## Gchfr (GTP cyclohydrolase 1 feedback regulatory protein) in Rattus norvegicus

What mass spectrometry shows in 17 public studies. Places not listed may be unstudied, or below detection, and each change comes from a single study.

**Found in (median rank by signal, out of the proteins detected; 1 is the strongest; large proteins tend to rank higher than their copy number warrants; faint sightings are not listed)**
- primary hepatocytes — no. 570 of 2200 (1 study)
- kidney tubules — no. 1400 of 5900 (1 study)
- liver — no. 1200 of 3300 (11 studies, middle half 930 to 1400)
- kidney — no. 1500 of 4000 (6 studies, 1200 to 2600)
- glomerulus — no. 2100 of 6200 (1 study)

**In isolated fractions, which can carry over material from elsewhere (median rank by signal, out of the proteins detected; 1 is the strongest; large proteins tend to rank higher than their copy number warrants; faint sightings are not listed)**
- primary hepatocytes, culture medium — no. 190 of 720 (1 study)
- juxtamedullary renal cortex, depleted of abundant proteins — no. 380 of 1500 (1 study)
- outer renal cortex, depleted of abundant proteins — no. 410 of 1500 (1 study)

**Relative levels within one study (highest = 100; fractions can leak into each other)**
- kidney 100

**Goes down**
- liver of adult male Sprague-Dawley rats fed a standard diet | high-dose disulfiram vs control diet | 1.5x (n=8)
- liver of adult female Wistar rats | pregnancy (day 18 of gestation) vs non-pregnant | 1.5x (n=7)
- primary cells from DMBA-induced mammary tumours of female Wistar rats, expanded in culture | 3D spheroid culture vs 2D monolayer culture | 2.6x (n=5)

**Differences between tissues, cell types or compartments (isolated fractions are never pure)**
- Rattus norvegicus | brain vs liver | quantified only in liver (n=3)
- Rattus norvegicus | kidney vs lung | quantified only in kidney (n=8, technical repeats)
- Rattus norvegicus | tubules vs glomeruli, after ex vivo perifusion | 2.3x higher (n=3)
- Rattus norvegicus | liver vs brain | quantified only in liver (n=8, technical repeats)
- Rattus norvegicus | testis vs kidney | quantified only in kidney (n=4)
- Rattus norvegicus | testis vs liver | quantified only in liver (n=3)